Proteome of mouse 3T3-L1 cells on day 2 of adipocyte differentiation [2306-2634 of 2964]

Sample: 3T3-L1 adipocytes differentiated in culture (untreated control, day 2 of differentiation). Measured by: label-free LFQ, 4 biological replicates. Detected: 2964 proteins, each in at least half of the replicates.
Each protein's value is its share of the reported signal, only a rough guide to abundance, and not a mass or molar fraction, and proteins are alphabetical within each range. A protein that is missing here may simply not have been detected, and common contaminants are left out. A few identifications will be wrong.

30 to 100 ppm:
Aarsd1 (Alanyl-tRNA editing protein Aarsd1); Abcc1 (Multidrug resistance-associated protein 1); Abcf3 (ATP-binding cassette sub-family F member 3); Abraxas2 (BRISC complex subunit Abraxas 2); Ada (Adenosine deaminase); Agl (Glycogen debranching enzyme); Agps (Alkyldihydroxyacetonephosphate synthase, peroxisomal); Ahcyl2 (Putative adenosylhomocysteinase 3); Aldh1a1/Aldh1a7 (Aldehyde dehydrogenase 1A1); Alg1 (Chitobiosyldiphosphodolichol beta-mannosyltransferase); Ap1s1 (AP-1 complex subunit sigma-1A); Apbb1ip (Amyloid beta A4 precursor protein-binding family B member 1-interacting protein); Arhgap10 (Rho GTPase-activating protein 10); Arih1 (E3 ubiquitin-protein ligase ARIH1); Armc10 (Armadillo repeat-containing protein 10); Armc6 (Armadillo repeat-containing protein 6); Aspscr1 (Tether containing UBX domain for GLUT4); Atg4b (Cysteine protease ATG4B); Atl2 (Atlastin-2); Atp1b3 (Sodium/potassium-transporting ATPase subunit beta-3); Atxn2 (Ataxin-2); Aup1 (Lipid droplet-regulating VLDL assembly factor AUP1); Bag2 (BAG family molecular chaperone regulator 2); Bcas2 (Pre-mRNA-splicing factor SPF27); Bicd2 (Protein bicaudal D homolog 2); Bysl (Bystin); C3 (Complement C3); Ca5b (Carbonic anhydrase 5B, mitochondrial); Cd2ap (CD2-associated protein); Cdc16 (Cell division cycle protein 16 homolog).
Cdc42bpb (Serine/threonine-protein kinase MRCK beta); Cdk2/Cdk3 (Cyclin-dependent kinase 2); Cdkn2c (Cyclin-dependent kinase 4 inhibitor C); Cep170 (Centrosomal protein of 170 kDa); Cherp (Calcium homeostasis endoplasmic reticulum protein); Chkb (Choline/ethanolamine kinase); Chmp6 (Charged multivesicular body protein 6); Clptm1 (Putative lipid scramblase CLPTM1); Clpx (ATP-dependent clpX-like chaperone, mitochondrial); Cnot2 (CCR4-NOT transcription complex subunit 2); Coasy (Bifunctional coenzyme A synthase); Col11a1 (Collagen alpha-1(XI) chain); Commd10 (COMM domain-containing protein 10); Coro7 (Coronin-7); Cpe (Carboxypeptidase E); Cpt1a (Carnitine O-palmitoyltransferase 1, liver isoform); Crtc1 (CREB-regulated transcription coactivator 1); Crybg1 (Crystallin beta-gamma domain containing 1); Csnk1a1 (Casein kinase I isoform alpha); Cstf1 (Cleavage stimulation factor subunit 1); Cstf2/Cstf2t (Cleavage stimulation factor subunit 2); Cth (Cystathionine gamma-lyase); Ctla2a/Ctla2b (Protein CTLA-2-alpha); Dap3 (Small ribosomal subunit protein mS29); Dcun1d1 (DCN1-like protein 1); Ddr2 (Discoidin domain-containing receptor 2); Ddx27 (Probable ATP-dependent RNA helicase DDX27); Ddx50 (ATP-dependent RNA helicase DDX50); Diaph1 (Protein diaphanous homolog 1); Diaph2 (Protein diaphanous homolog 2).
Dnajc5 (DnaJ homolog subfamily C member 5); Dnajc7 (DnaJ homolog subfamily C member 7); Dnajc8 (DnaJ homolog subfamily C member 8); Dnmt1 (DNA (cytosine-5)-methyltransferase 1); Dnph1 (5-hydroxymethyl-dUMP N-hydrolase); Edem3 (ER degradation-enhancing alpha-mannosidase-like protein 3); Eef2k (Eukaryotic elongation factor 2 kinase); Eif2b4 (Translation initiation factor eIF2B subunit delta); Eif3j2 (Eukaryotic translation initiation factor 3 subunit J-B); Elac2 (Zinc phosphodiesterase ELAC protein 2); Elmo2 (Engulfment and cell motility protein 2); Elp3 (Elongator complex protein 3); Emc2 (ER membrane protein complex subunit 2); Eml1 (Echinoderm microtubule-associated protein-like 1); Enah (Protein enabled homolog); Enpp3 (Ectonucleotide pyrophosphatase/phosphodiesterase family member 3); Exoc6b (Exocyst complex component 6B); Exoc8 (Exocyst complex component 8); Exosc9 (Exosome complex component RRP45); Faf1 (FAS-associated factor 1); Fgfr1 (Fibroblast growth factor receptor 1); Fhip2a (FHF complex subunit HOOK interacting protein 2A); Fmnl2 (Formin-like protein 2); Ftsj3 (pre-rRNA 2'-O-ribose RNA methyltransferase FTSJ3); Gabpa (GA-binding protein alpha chain); Gak (Cyclin-G-associated kinase); Gatd1 (Glutamine amidotransferase-like class 1 domain-containing protein 1); Gbe1 (1,4-alpha-glucan-branching enzyme); Gbp2 (Guanylate-binding protein 2); Gphn (Gephyrin).
Grcc10 (Protein C10); Gss (Glutathione synthetase); Gstm5 (Glutathione S-transferase Mu 5); Gstt3 (Glutathione S-transferase theta-3); Gtpbp1 (GTP-binding protein 1); Gypc (Glycophorin-C); Hacd3 (Very-long-chain (3R)-3-hydroxyacyl-CoA dehydratase 3); Hat1 (Histone acetyltransferase type B catalytic subunit); Hddc2 (5'-deoxynucleotidase HDDC2); Hmgn1 (Non-histone chromosomal protein HMG-14); Ifit1 (Antiviral innate immune response effector IFIT1); Igfbp7 (Insulin-like growth factor-binding protein 7); Ik (Protein Red); Ilkap (Integrin-linked kinase-associated serine/threonine phosphatase 2C); Ints7 (Integrator complex subunit 7); Ist1 (IST1 homolog); Kif13b (Kinesin family member 13B); Kif2a (Kinesin-like protein KIF2A); Larp4 (La-related protein 4); Lemd2 (LEM domain-containing protein 2); Loxl1 (Lysyl oxidase homolog 1); Lrch3 (DISP complex protein LRCH3); Lrig1 (Leucine-rich repeats and immunoglobulin-like domains protein 1); Lrrc57 (Leucine-rich repeat-containing protein 57); Luc7l3 (Luc7-like protein 3); Macf1 (Microtubule-actin cross-linking factor 1, isoforms 1/2/3/4); Macroh2a2 (Core histone macro-H2A.2); Map2k3/Map2k6 (Dual specificity mitogen-activated protein kinase kinase 3); Map7d1 (MAP7 domain-containing protein 1); Matn2 (Matrilin-2).
Mccc1 (Methylcrotonoyl-CoA carboxylase subunit alpha, mitochondrial); Mccc2 (Methylcrotonoyl-CoA carboxylase beta chain, mitochondrial); Mdp1 (Magnesium-dependent phosphatase 1); Me2 (NAD-dependent malic enzyme, mitochondrial); Minpp1 (Multiple inositol polyphosphate phosphatase 1); Mob4 (MOB-like protein phocein); Mon2 (Protein MON2 homolog); Mphosph10 (U3 small nucleolar ribonucleoprotein protein MPP10); Mprip (Myosin phosphatase Rho-interacting protein); Mrpl19 (Large ribosomal subunit protein bL19m); Mrpl37 (Large ribosomal subunit protein mL37); Mrpl38 (Large ribosomal subunit protein mL38); Mrpl39 (Large ribosomal subunit protein mL39); Mrpl40 (Large ribosomal subunit protein mL40); Mrps2 (Small ribosomal subunit protein uS2m); Msh2 (DNA mismatch repair protein Msh2); Msto1 (Protein misato homolog 1); Mta1 (Metastasis-associated protein MTA1); Mta2 (Metastasis-associated protein MTA2); Mtor (Serine/threonine-protein kinase mTOR); Myo1d (Unconventional myosin-Id); Myo1e (Unconventional myosin-Ie); Naa10 (N-alpha-acetyltransferase 10); Nab2 (NGFI-A-binding protein 2); Nbas (Neuroblastoma amplified sequence); Ncbp1 (Nuclear cap-binding protein subunit 1); Nckap5l (Nck-associated protein 5-like); Ndc1 (Nucleoporin NDC1); Ndufb11 (NADH dehydrogenase [ubiquinone] 1 beta subcomplex subunit 11, mitochondrial); Necap1 (Adaptin ear-binding coat-associated protein 1).
Neo1 (Neogenin); Nfkb2 (Nuclear factor NF-kappa-B p100 subunit); Nip7 (60S ribosome subunit biogenesis protein NIP7 homolog); Nipsnap2 (Protein NipSnap homolog 2); Ntmt1 (N-terminal Xaa-Pro-Lys N-methyltransferase 1); Nub1 (NEDD8 ultimate buster 1); Nucb2 (Nucleobindin-2); Nudt16l1/Nudt16 (Tudor-interacting repair regulator protein); Nudt3 (Diphosphoinositol polyphosphate phosphohydrolase 1); Nudt4 (Diphosphoinositol polyphosphate phosphohydrolase 2); Nup107 (Nuclear pore complex protein Nup107); Nup153 (Nuclear pore complex protein Nup153); Nup160 (Nuclear pore complex protein Nup160); Nup35 (Nucleoporin NUP35); Nup37 (Nucleoporin Nup37); Nup85 (Nuclear pore complex protein Nup85); Nup88 (Nuclear pore complex protein Nup88); Ogt (UDP-N-acetylglucosamine--peptide N-acetylglucosaminyltransferase 110 kDa subunit); Osbpl1a (Oxysterol-binding protein-related protein 1); Osgep (tRNA N6-adenosine threonylcarbamoyltransferase); P3h4 (Endoplasmic reticulum protein SC65); Parp9 (Protein mono-ADP-ribosyltransferase PARP9); Pbxip1 (Pre-B-cell leukemia transcription factor-interacting protein 1); Pcyox1l (Prenylcysteine oxidase 1-like); Pde12 (2',5'-phosphodiesterase 12); Pdlim7 (PDZ and LIM domain protein 7); Pdpr (Pyruvate dehydrogenase phosphatase regulatory subunit, mitochondrial); Phyhd1 (Phytanoyl-CoA dioxygenase domain-containing protein 1); Pik3r4 (Phosphoinositide 3-kinase regulatory subunit 4); Pja1 (E3 ubiquitin-protein ligase Praja-1).
Pkn2 (Serine/threonine-protein kinase N2); Plod2 (Procollagen-lysine,2-oxoglutarate 5-dioxygenase 2); Plscr1 (Phospholipid scramblase 1); Pnkp (Bifunctional polynucleotide phosphatase/kinase); Pnpt1 (Polyribonucleotide nucleotidyltransferase 1, mitochondrial); Poglut2 (Protein O-glucosyltransferase 2); Polr2a (DNA-directed RNA polymerase II subunit RPB1); Pop1 (Processing of 1, ribonuclease P/MRP family, (S. cerevisiae)); Ppan (Suppressor of SWI4 1 homolog); Ppfia1 (Ppfia1 protein); Ppif (Peptidyl-prolyl cis-trans isomerase F, mitochondrial); Ppig (Peptidyl-prolyl cis-trans isomerase G); Ppp1r18 (Phostensin); Ppp1r21 (Protein phosphatase 1 regulatory subunit 21); Ppp1r8 (Nuclear inhibitor of protein phosphatase 1); Ppp4c (Serine/threonine-protein phosphatase 4 catalytic subunit); Ppp4r3b (Serine/threonine-protein phosphatase 4 regulatory subunit 3B); Prkag1 (5'-AMP-activated protein kinase subunit gamma-1); Prkca/Prkcg (Protein kinase C alpha type); Prmt3 (Protein arginine N-methyltransferase 3); Prpsap2 (Phosphoribosyl pyrophosphate synthase-associated protein 2); Prrc2c (Protein PRRC2C); Ptpra (Receptor-type tyrosine-protein phosphatase alpha); Pycr1 (Pyrroline-5-carboxylate reductase 1, mitochondrial); Pym1 (Partner of Y14 and mago); Q3TQI7 (Splicing factor C9orf78 homolog); Rab22a (Ras-related protein Rab-22A); Rab35 (Ras-related protein Rab-35); Rab4b (Ras-related protein Rab-4B); Rabgap1 (Rab GTPase-activating protein 1).
Rassf2 (Ras association domain-containing protein 2); Rbm17 (Splicing factor 45); Rbpms (RNA-binding protein with multiple splicing); Rela (Transcription factor p65); Rexo2 (Oligoribonuclease, mitochondrial); Rfc4 (Replication factor C subunit 4); Rfc5 (Replication factor C subunit 5); Ric8a (Chaperone Ric-8A); Ripor1 (Rho family-interacting cell polarization regulator 1); Rmdn3 (Regulator of microtubule dynamics protein 3); Rock2 (Rho-associated protein kinase 2); Rpf2 (Ribosome production factor 2 homolog); RtcA (RNA 3'-terminal phosphate cyclase); S100a13 (Protein S100-A13); Samd9l (Sterile alpha motif domain-containing protein 9-like); Sart1 (U4/U6.U5 tri-snRNP-associated protein 1); Scaf8/Scaf4 (SR-related and CTD-associated factor 8); Serpinf1 (Pigment epithelium-derived factor); Shoc2 (Leucine-rich repeat protein SHOC-2); Skic3 (Superkiller complex protein 3); Slc12a6/Slc12a4 (Solute carrier family 12 member 6); Slc12a7 (Solute carrier family 12 member 7); Slc44a2 (Choline transporter-like protein 2); Slit3 (Slit homolog 3 protein); Smap2 (Stromal membrane-associated protein 2); Smarcb1 (SWI/SNF-related matrix-associated actin-dependent regulator of chromatin subfamily B member 1); Smndc1 (Survival of motor neuron-related-splicing factor 30); Smpd2 (Sphingomyelin phosphodiesterase 2); Smu1 (WD40 repeat-containing protein SMU1); Smyd5 (Protein-lysine N-trimethyltransferase SMYD5).
Snx17 (Sorting nexin-17); Snx18 (Sorting nexin-18); Spryd4 (SPRY domain-containing protein 4); Sptlc2 (Serine palmitoyltransferase 2); Stag2 (Cohesin subunit SA-2); Stard5 (StAR-related lipid transfer protein 5); Stat2 (Signal transducer and activator of transcription 2); Stat5a (Signal transducer and activator of transcription 5A); Stau1 (Double-stranded RNA-binding protein Staufen homolog 1); Strn3 (Striatin-3); Stx18 (Syntaxin-18); Sumf1 (Formylglycine-generating enzyme); Sun1 (SUN domain-containing protein 1); Syne3 (Nesprin-3); Tamm41 (Phosphatidate cytidylyltransferase, mitochondrial); Tax1bp1 (Tax1-binding protein 1 homolog); Tbc1d5 (TBC1 domain family member 5); Tbcb (Tubulin-folding cofactor B); Tbl3 (Transducin beta-like protein 3); Thoc6 (THO complex subunit 6 homolog); Thumpd1 (THUMP domain-containing protein 1); Tmco1 (Calcium load-activated calcium channel); Tmem106a (Transmembrane protein 106A); Tmem176a (Transmembrane protein 176A); Tmx2 (Thioredoxin-related transmembrane protein 2); Top2a (DNA topoisomerase 2-alpha); Tor1b (Torsin-1B); Tp53bp1 (TP53-binding protein 1); Trappc12 (Trafficking protein particle complex subunit 12); Trim47 (E3 ubiquitin-protein ligase TRIM47).
Tspan14 (Tetraspanin-14); Ttc27 (Tetratricopeptide repeat protein 27); Tuba4a (Tubulin alpha-4A chain); Ubp1 (Upstream-binding protein 1); Ufd1 (Ubiquitin recognition factor in ER-associated degradation protein 1); Ufl1 (E3 UFM1-protein ligase 1); Urod (Uroporphyrinogen decarboxylase); Vma22 (Vacuolar ATPase assembly protein VMA22); Vps11 (Vacuolar protein sorting-associated protein 11 homolog); Vps13c (Intermembrane lipid transfer protein VPS13C); Vps52 (Vacuolar protein sorting-associated protein 52 homolog); Wasl (Actin nucleation-promoting factor WASL); Wdr18 (WD repeat-containing protein 18); Wdr26 (WD repeat-containing protein 26); Wdr36 (WD repeat domain 36); Wdr45b (WD repeat domain phosphoinositide-interacting protein 3); Wdr77 (Methylosome protein WDR77); Wls (Protein wntless homolog); Wnk2/Wnk4 (Serine/threonine-protein kinase WNK2); Xpot (Exportin-T); Xrcc5 (X-ray repair cross-complementing protein 5); Xrcc6 (X-ray repair cross-complementing protein 6); Xxylt1 (Xyloside xylosyltransferase 1); Yars2 (Tyrosine--tRNA ligase, mitochondrial); Yme1l1 (ATP-dependent zinc metalloprotease YME1L1).

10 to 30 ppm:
Ankrd46 (Ankyrin repeat domain-containing protein 46); Atrx (Transcriptional regulator ATRX); Cdkn2aip (CDKN2A-interacting protein); Chmp4b (Charged multivesicular body protein 4b); Col18a1 (Collagen alpha-1(XVIII) chain); Crlf1 (Cytokine receptor-like factor 1); Dtd2 (D-aminoacyl-tRNA deacylase 2); Exoc1 (Exocyst complex component 1); Exoc2 (Exocyst complex component 2); Fyco1 (FYVE and coiled-coil domain-containing protein 1); G3bp2 (Ras GTPase-activating protein-binding protein 2); Gatad2a (Transcriptional repressor p66 alpha); Gfm2 (Ribosome-releasing factor 2, mitochondrial); Golga5 (Golgin subfamily A member 5); Krr1 (KRR1 small subunit processome component homolog); Mepce (7SK snRNA methylphosphate capping enzyme); Msh6 (DNA mismatch repair protein Msh6); Mtch1 (Mitochondrial carrier homolog 1); Nid2 (Nidogen-2); Nup62 (Nuclear pore glycoprotein p62); Paip1 (Polyadenylate-binding protein-interacting protein 1); Pard3 (Partitioning defective 3 homolog); Pdcl3 (Phosducin-like protein 3); Pex19 (Peroxisomal biogenesis factor 19); Pfdn4 (Prefoldin subunit 4).
Rab3gap2 (Rab3 GTPase-activating protein non-catalytic subunit); Rbm42 (RNA-binding protein 42); Sec24b (SEC24 homolog B, COPII coat complex component); Tanc1 (Protein TANC1); Tapbp (Tapasin); Tmed2 (Transmembrane emp24 domain-containing protein 2); Trip12 (E3 ubiquitin-protein ligase TRIP12); Usp15 (Ubiquitin carboxyl-terminal hydrolase 15); Vrk1 (Serine/threonine-protein kinase VRK1).